Protein content of human U-2 OS osteosarcoma cells [1-434 of 9991]

U-2 OS is a human osteosarcoma line of mesenchymal origin and is widely used in cell biology and imaging. These cells were grown in DMEM with fetal bovine serum. They were serum-starved for 4 hours before lysis as the unstimulated controls of a 33-cell-line proteome and phosphoproteome atlas.

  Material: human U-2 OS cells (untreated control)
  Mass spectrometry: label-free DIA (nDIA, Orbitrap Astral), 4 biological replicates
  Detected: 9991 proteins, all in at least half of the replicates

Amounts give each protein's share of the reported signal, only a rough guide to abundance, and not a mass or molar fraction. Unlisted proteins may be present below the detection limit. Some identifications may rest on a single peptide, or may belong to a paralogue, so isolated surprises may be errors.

| gene name | protein id | amount (ppm) |
| --- | --- | --- |
| H4C1 | P62805 | 21000 |
| ACTB | P60709 | 16000 |
| H1-3 | P16402 | 14000 |
| PPIA | P62937 | 12000 |
| EEF1A1 | P68104 | 11000 |
| H2AC4/H2AC25 | P04908 | 10000 |
| H2BC21 | Q16778 | 8700 |
| GAPDH | P04406 | 7500 |
| HSP90AB1 | P08238 | 7200 |
| TUBA1B | P68363 | 7100 |
| TUBB4B | P68371 | 5900 |
| PKM | P14618 | 5500 |
| ANXA2 | P07355 | 5000 |
| ENO1 | P06733 | 5000 |
| PRDX1 | Q06830 | 4600 |
| VIM | P08670 | 4400 |
| PFN1 | P07737 | 4400 |
| H2AZ1/H2AZ2 | P0C0S5 | 4200 |
| RPS27A | P62979 | 3900 |
| LDHB | P07195 | 3700 |
| YWHAB | P31946 | 3400 |
| HSPB1 | P04792 | 3400 |
| HNRNPA2B1 | P22626 | 3300 |
| YWHAZ | P63104 | 3200 |
| PTMA | P06454 | 3100 |
| TUBB | P07437 | 3000 |
| HSPE1 | P61604 | 2800 |
| HSPA8 | P11142 | 2700 |
| RAN | P62826 | 2600 |
| ANXA5 | P08758 | 2500 |
| RPLP2 | P05387 | 2500 |
| H3C1 | P68431 | 2500 |
| CFL1 | P23528 | 2400 |
| HSPA1A/HSPA1B | P0DMV8 | 2400 |
| RPS25 | P62851 | 2100 |
| HSP90AA1 | P07900 | 2100 |
| LGALS1 | P09382 | 2000 |
| HSPD1 | P10809 | 2000 |
| RPS3 | P23396 | 2000 |
| EEF1D | P29692 | 2000 |
| HNRNPA1 | P09651 | 2000 |
| CLIC1 | O00299 | 2000 |
| ATP5F1A | P25705 | 1900 |
| TRAP1 | Q12931 | 1900 |
| LDHA | P00338 | 1800 |
| EEF2 | P13639 | 1800 |
| HNRNPK | P61978 | 1700 |
| RPS16 | P62249 | 1700 |
| RDX | P35241 | 1700 |
| EIF5A | P63241 | 1700 |
| RPS10 | P46783 | 1700 |
| HNRNPCL3/HNRNPCL4 | B7ZW38 | 1700 |
| S100A11 | P31949 | 1700 |
| ALDOA | P04075 | 1700 |
| STMN1 | P16949 | 1700 |
| HSPA5 | P11021 | 1600 |
| TPI1 | P60174 | 1600 |
| EIF4A2 | Q14240 | 1600 |
| NME2 | P22392 | 1600 |
| ANXA1 | P04083 | 1600 |
| RPS14 | P62263 | 1600 |
| RPL27A | P46776 | 1600 |
| ACTN1 | P12814 | 1600 |
| MDH2 | P40926 | 1600 |
| SUMO2 | P61956 | 1600 |
| NCL | P19338 | 1500 |
| RPL7A | P62424 | 1500 |
| PABPC1 | P11940 | 1500 |
| TUBB2A | Q13885 | 1500 |
| UBE2NL | Q5JXB2 | 1500 |
| NPM1 | P06748 | 1500 |
| YWHAE | P62258 | 1500 |
| HNRNPU | Q00839 | 1400 |
| PPIB | P23284 | 1400 |
| GSTP1 | P09211 | 1400 |
| KRT8 | P05787 | 1400 |
| RPL26 | P61254 | 1400 |
| RPLP0 | P05388 | 1400 |
| MYL6 | P60660 | 1400 |
| SLC25A5 | P05141 | 1400 |
| PGK1 | P00558 | 1400 |
| RPL4 | P36578 | 1300 |
| RPS8 | P62241 | 1300 |
| CLTC | Q00610 | 1300 |
| HSPA9 | P38646 | 1300 |
| SNRPD3 | P62318 | 1300 |
| CALML3 | P27482 | 1300 |
| MIF | P14174 | 1300 |
| VCP | P55072 | 1300 |
| PLP2 | Q04941 | 1300 |
| EEF1G | P26641 | 1300 |
| RPS4X | P62701 | 1300 |
| RPL6 | Q02878 | 1300 |
| TUBB6 | Q9BUF5 | 1200 |
| RPL18 | Q07020 | 1200 |
| PTMS | P20962 | 1200 |
| CCT8 | P50990 | 1200 |
| RPSA | P08865 | 1200 |
| AHCY | P23526 | 1200 |
| AHNAK | Q09666 | 1200 |
| KRT6A | P02538 | 1200 |
| FLNA | P21333 | 1200 |
| TAGLN2 | P37802 | 1200 |
| PHB1 | P35232 | 1200 |
| FLNC | Q14315 | 1200 |
| PKLR | P30613 | 1200 |
| RPS9 | P46781 | 1200 |
| RPL22 | P35268 | 1200 |
| PRDX6 | P30041 | 1200 |
| RPS19 | P39019 | 1200 |
| PDIA3 | P30101 | 1100 |
| RPL12 | P30050 | 1100 |
| TMSB4X | P62328 | 1100 |
| VDAC2 | P45880 | 1100 |
| RPS13 | P62277 | 1100 |
| ATP5F1B | P06576 | 1100 |
| PHB2 | Q99623 | 1100 |
| RPL7 | P18124 | 1100 |
| TAF15 | Q92804 | 1100 |
| TPM4 | P67936 | 1100 |
| KRT18 | P05783 | 1100 |
| HMGB1 | P09429 | 1100 |
| HNRNPC | P07910 | 1100 |
| RPS7 | P62081 | 1100 |
| EIF4A1 | P60842 | 1100 |
| HNRNPDL | O14979 | 1100 |
| MYH9 | P35579 | 1000 |
| S100A10 | P60903 | 1000 |
| PDIA6 | Q15084 | 1000 |
| NME1 | P15531 | 1000 |
| ENO3 | P13929 | 1000 |
| HSP90B1 | P14625 | 1000 |
| RPL13A | P40429 | 1000 |
| CCT2 | P78371 | 1000 |
| RPL8 | P62917 | 990 |
| SETSIP | P0DME0 | 990 |
| PPIAL4H | A0A075B767 | 980 |
| SOD1 | P00441 | 980 |
| SRSF7 | Q16629 | 980 |
| VDAC1 | P21796 | 980 |
| CCT6A | P40227 | 980 |
| EEF1B2 | P24534 | 980 |
| DDX5 | P17844 | 980 |
| ARF3 | P61204 | 970 |
| YBX1 | P67809 | 960 |
| TAGLN3 | Q9UI15 | 960 |
| H1-2 | P16403 | 950 |
| STIP1 | P31948 | 940 |
| RPL29 | P47914 | 940 |
| HNRNPM | P52272 | 930 |
| RPS2 | P15880 | 930 |
| MTHFD1 | P11586 | 920 |
| DDX39A | O00148 | 910 |
| RAB1B | Q9H0U4 | 910 |
| HNRNPA3 | P51991 | 910 |
| CSE1L | P55060 | 900 |
| RPL14 | P50914 | 880 |
| RPL23A | P62750 | 880 |
| RPS20 | P60866 | 880 |
| CANX | P27824 | 880 |
| PCBP2 | Q15366 | 870 |
| RPS18 | P62269 | 870 |
| NAP1L1 | P55209 | 860 |
| RPL27 | P61353 | 860 |
| PAICS | P22234 | 850 |
| PHGDH | O43175 | 850 |
| PPA1 | Q15181 | 850 |
| SFPQ | P23246 | 850 |
| PCBP1 | Q15365 | 850 |
| ERP29 | P30040 | 840 |
| MRPL12 | P52815 | 840 |
| RPL17 | P18621 | 830 |
| CS | O75390 | 830 |
| VDAC3 | Q9Y277 | 830 |
| XRCC5 | P13010 | 830 |
| XRCC6 | P12956 | 830 |
| CCT3 | P49368 | 830 |
| SFN | P31947 | 830 |
| P4HB | P07237 | 830 |
| DHX9 | Q08211 | 830 |
| ARF4 | P18085 | 820 |
| RPL13 | P26373 | 820 |
| CAPZA1 | P52907 | 810 |
| ARHGDIA | P52565 | 810 |
| CCT4 | P50991 | 810 |
| PRDX3 | P30048 | 810 |
| RPS28 | P62857 | 810 |
| GSTO1 | P78417 | 800 |
| DDOST | P39656 | 800 |
| OR1M1 | Q8NGA1 | 800 |
| MGST2 | Q99735 | 790 |
| PSMB6 | P28072 | 790 |
| BANF1 | O75531 | 790 |
| APEX1 | P27695 | 780 |
| TXN | P10599 | 780 |
| RPL5 | P46777 | 780 |
| HNRNPH1 | P31943 | 770 |
| DDX3Y | O15523 | 770 |
| ERH | P84090 | 770 |
| RAB3C | Q96E17 | 760 |
| MDH1 | P40925 | 760 |
| PGD | P52209 | 760 |
| HNRNPD | Q14103 | 760 |
| CCT6B | Q92526 | 760 |
| CALR | P27797 | 750 |
| RPS11 | P62280 | 750 |
| RPL31 | P62899 | 750 |
| PGAM1 | P18669 | 740 |
| SYNCRIP | O60506 | 740 |
| MYH10 | P35580 | 740 |
| MYL6B | P14649 | 740 |
| RPS24 | P62847 | 740 |
| G6PD | P11413 | 730 |
| TUBB2B | Q9BVA1 | 730 |
| ILF2 | Q12905 | 730 |
| RACK1 | P63244 | 720 |
| PSMA5 | P28066 | 710 |
| RPL9 | P32969 | 710 |
| PTBP1 | P26599 | 710 |
| SAR1B | Q9Y6B6 | 700 |
| SRSF3 | P84103 | 700 |
| FLNB | O75369 | 700 |
| TXNDC5 | Q8NBS9 | 700 |
| MYL12B/MYL12A | O14950 | 690 |
| PSMA6 | P60900 | 690 |
| LASP1 | Q14847 | 690 |
| TMSB10 | P63313 | 690 |
| PLEC | Q15149 | 690 |
| PA2G4 | Q9UQ80 | 680 |
| TUFM | P49411 | 680 |
| RPL10A | P62906 | 670 |
| HDGF | P51858 | 670 |
| FKBP4 | Q02790 | 660 |
| RPS3A | P61247 | 660 |
| SRSF1 | Q07955 | 660 |
| PRDX5 | P30044 | 660 |
| THY1 | P04216 | 650 |
| ST13 | P50502 | 650 |
| CALM1/CALM2/CALM3 | P0DP23 | 650 |
| RPL11 | P62913 | 650 |
| EIF3G | O75821 | 650 |
| MAGEA4 | P43358 | 650 |
| CLIC4 | Q9Y696 | 650 |
| SNRPA | P09012 | 640 |
| IMPDH2 | P12268 | 640 |
| TCP1 | P17987 | 630 |
| RPL15 | P61313 | 630 |
| H3-7 | Q5TEC6 | 630 |
| TMPO | P42166 | 630 |
| PSMA1 | P25786 | 630 |
| GDI2 | P50395 | 630 |
| CACYBP | Q9HB71 | 630 |
| ANXA6 | P08133 | 620 |
| MSN | P26038 | 620 |
| RPS17 | P08708 | 620 |
| RPL24 | P83731 | 620 |
| UBA1 | P22314 | 620 |
| CAP1 | Q01518 | 620 |
| SERPINH1 | P50454 | 620 |
| FSCN1 | Q16658 | 620 |
| HSPA4 | P34932 | 620 |
| TPM1 | P09493 | 610 |
| LMNA | P02545 | 610 |
| RPL38 | P63173 | 600 |
| RPL19 | P84098 | 600 |
| UGP2 | Q16851 | 600 |
| RPL21 | P46778 | 590 |
| WDR1 | O75083 | 590 |
| MATR3 | P43243 | 590 |
| BLVRB | P30043 | 590 |
| FASN | P49327 | 580 |
| ACTN4 | O43707 | 580 |
| RBMX | P38159 | 580 |
| ARPC4 | P59998 | 580 |
| RPS6 | P62753 | 580 |
| S100A6 | P06703 | 580 |
| YWHAQ | P27348 | 580 |
| RPS15A | P62244 | 580 |
| ACTG1 | P63261 | 570 |
| RPS23 | P62266 | 570 |
| HNRNPL | P14866 | 570 |
| RPS21 | P63220 | 570 |
| ALDOC | P09972 | 570 |
| TKT | P29401 | 570 |
| DARS1 | P14868 | 560 |
| SRI | P30626 | 560 |
| ZYX | Q15942 | 560 |
| YWHAG | P61981 | 560 |
| H1-4 | P10412 | 560 |
| MAP4 | P27816 | 560 |
| SERBP1 | Q8NC51 | 550 |
| AK5 | Q9Y6K8 | 550 |
| SLC3A2 | P08195 | 550 |
| PABPC4 | Q13310 | 550 |
| EZR | P15311 | 540 |
| SRSF4 | Q08170 | 540 |
| CYB5R3 | P00387 | 540 |
| FUS | P35637 | 540 |
| FABP5 | Q01469 | 530 |
| EIF6 | P56537 | 530 |
| NACA | E9PAV3 | 530 |
| KPNB1 | Q14974 | 530 |
| RAB11B | Q15907 | 530 |
| SLC25A6 | P12236 | 530 |
| GOT2 | P00505 | 530 |
| GANAB | Q14697 | 530 |
| ELL3 | Q9HB65 | 520 |
| CCT7 | Q99832 | 520 |
| DUT | P33316 | 520 |
| HADHB | P55084 | 520 |
| PPP1CA | P62136 | 520 |
| ATP1A1 | P05023 | 520 |
| PSMB2 | P49721 | 520 |
| GLO1 | Q04760 | 510 |
| RPL3 | P39023 | 510 |
| IQGAP1 | P46940 | 510 |
| RPS27L | Q71UM5 | 510 |
| DDX39B | Q13838 | 510 |
| TUBB4A | P04350 | 510 |
| SSB | P05455 | 510 |
| GPI | P06744 | 510 |
| COX4I1 | P13073 | 510 |
| RPN1 | P04843 | 500 |
| ANP32B | Q92688 | 500 |
| PEBP1 | P30086 | 500 |
| APRT | P07741 | 500 |
| RANBP1 | P43487 | 500 |
| CSTB | P04080 | 500 |
| GNAI1 | P63096 | 500 |
| COX5B | P10606 | 500 |
| HNRNPA0 | Q13151 | 500 |
| ILF3 | Q12906 | 500 |
| PSMA7 | O14818 | 500 |
| KHSRP | Q92945 | 500 |
| FEN1 | P39748 | 500 |
| TUBA4A | P68366 | 490 |
| ALYREF | Q86V81 | 490 |
| RPS26 | P62854 | 490 |
| PTGES3 | Q15185 | 490 |
| PGRMC1 | O00264 | 490 |
| TPM3 | P06753 | 490 |
| SNRPD1 | P62314 | 490 |
| PSMA3 | P25788 | 490 |
| RPL35A | P18077 | 490 |
| ACTN2 | P35609 | 490 |
| COTL1 | Q14019 | 490 |
| EEF1A2 | Q05639 | 480 |
| NAP1L4 | Q99733 | 480 |
| CAPZB | P47756 | 480 |
| PARK7 | Q99497 | 480 |
| VCL | P18206 | 480 |
| MYPN | Q86TC9 | 480 |
| MT-CO2 | P00403 | 480 |
| CALU | O43852 | 470 |
| PRMT1 | Q99873 | 470 |
| HSD17B10 | Q99714 | 470 |
| ESD | P10768 | 470 |
| PDIA4 | P13667 | 460 |
| RPL36 | Q9Y3U8 | 460 |
| EIF4B | P23588 | 460 |
| RHOA | P61586 | 460 |
| RPL30 | P62888 | 460 |
| HNRNPH3 | P31942 | 460 |
| PRKDC | P78527 | 460 |
| DBI | P07108 | 460 |
| EFTUD2 | Q15029 | 460 |
| PSMC3 | P17980 | 460 |
| KHDRBS1 | Q07666 | 460 |
| FDPS | P14324 | 460 |
| PYGM | P11217 | 460 |
| PSMA4 | P25789 | 460 |
| DAD1 | P61803 | 460 |
| KRT14 | P02533 | 460 |
| AHSA1 | O95433 | 450 |
| PSMC5 | P62195 | 450 |
| ITGB1 | P05556 | 450 |
| RALY | Q9UKM9 | 450 |
| SRSF2 | Q01130 | 450 |
| PDAP1 | Q13442 | 450 |
| RAB5A | P20339 | 450 |
| TALDO1 | P37837 | 440 |
| IPO7 | O95373 | 440 |
| APMAP | Q9HDC9 | 440 |
| LMNB1 | P20700 | 440 |
| SUB1 | P53999 | 440 |
| PPP2R1A | P30153 | 440 |
| NASP | P49321 | 440 |
| RCN1 | Q15293 | 440 |
| EWSR1 | Q01844 | 440 |
| LRPPRC | P42704 | 440 |
| GLRX3 | O76003 | 430 |
| TSN | Q15631 | 430 |
| HNRNPR | O43390 | 430 |
| TMX1 | Q9H3N1 | 430 |
| NONO | Q15233 | 430 |
| TLN1 | Q9Y490 | 430 |
| ATP5F1C | P36542 | 430 |
| CCT5 | P48643 | 430 |
| DBN1 | Q16643 | 430 |
| RNH1 | P13489 | 430 |
| FUBP1 | Q96AE4 | 430 |
| PSMA8 | Q8TAA3 | 430 |
| RPN2 | P04844 | 430 |
| SLC2A1 | P11166 | 430 |
| CTSD | P07339 | 420 |
| TPT1 | P13693 | 420 |
| EIF2S1 | P05198 | 420 |
| UBE2N | P61088 | 420 |
| RUVBL1 | Q9Y265 | 420 |
| SND1 | Q7KZF4 | 420 |
| CAPRIN1 | Q14444 | 420 |
| VAPA | Q9P0L0 | 410 |
| PSMC1 | P62191 | 410 |
| HLA-A | P04439 | 410 |
| SHMT2 | P34897 | 410 |
| RPS5 | P46782 | 410 |
| PRDX2 | P32119 | 410 |
| KPNA2 | P52292 | 410 |
| PLIN3 | O60664 | 410 |
| PAFAH1B2 | P68402 | 410 |
| RAB7A | P51149 | 410 |
| GARS1 | P41250 | 410 |
| DHRS2 | Q13268 | 410 |
| GMPS | P49915 | 410 |
| CKAP4 | Q07065 | 410 |
| HSPH1 | Q92598 | 410 |
| RPL10 | P27635 | 410 |
| JPT1 | Q9UK76 | 400 |
| RPL23 | P62829 | 400 |
| IARS1 | P41252 | 400 |
| RARS1 | P54136 | 400 |
| CDC42 | P60953 | 400 |
| SLC25A3 | Q00325 | 400 |
| RPL28 | P46779 | 400 |

Vimentin, galectin-1 and the small heat shock protein HSPB1 are prominent, in line with a mesenchymal tumour cell. Histones, cytoskeletal proteins and glycolytic enzymes make up much of the rest of the top.